Peripheral serum hydrophilic metabolites (negative ion mode) of cynomolgus macaques on a high-fat high-sugar diet versus chow

Aged male cynomolgus macaques were switched from standard chow to a high-fat high-sugar diet for about 15 months and became prediabetic. Their peripheral blood serum was compared with that of chow-fed healthy animals by targeted LC-MS/MS of hydrophilic metabolites in negative ion mode.

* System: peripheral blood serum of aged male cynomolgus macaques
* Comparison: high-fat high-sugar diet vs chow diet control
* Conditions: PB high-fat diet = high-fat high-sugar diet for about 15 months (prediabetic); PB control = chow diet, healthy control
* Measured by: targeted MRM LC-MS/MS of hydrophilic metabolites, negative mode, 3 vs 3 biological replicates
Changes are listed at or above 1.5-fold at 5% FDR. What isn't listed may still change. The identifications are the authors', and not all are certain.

Of 231 compounds tested, 2 were higher and 7 lower in “PB high-fat diet” than in “PB control”.

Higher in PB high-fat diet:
molecule	factor	consistent_replicates	q
9(S)-HpOTrE	14000-fold	3/3	0.01
Lactic acid	1.8-fold	3/3	0.04

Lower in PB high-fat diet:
compound	factor	consistent_replicates	q
Hypotaurine	750-fold	3/3	0.004
5-HEPE	340-fold	3/3	0.004
Indoleacrylic acid	20-fold	3/3	0.03
Indolepropionic acid	5.2-fold	3/3	0.04
Phenyllactic acid	3.1-fold	3/3	0.03
3-Methylcrotonylglycine	2.7-fold	3/3	0.04
LPE P-20:2	2-fold	3/3	0.04

The largest folds are on-off changes: the oxidized alpha-linolenic acid product 9(S)-HpOTrE is barely detected on chow, while hypotaurine and the eicosapentaenoic acid-derived 5-HEPE are barely detected on the diet, so some of these may come directly from differences in dietary fatty acids. The gut microbial tryptophan metabolites indoleacrylic acid and indolepropionic acid are lower on the diet, as is phenyllactic acid.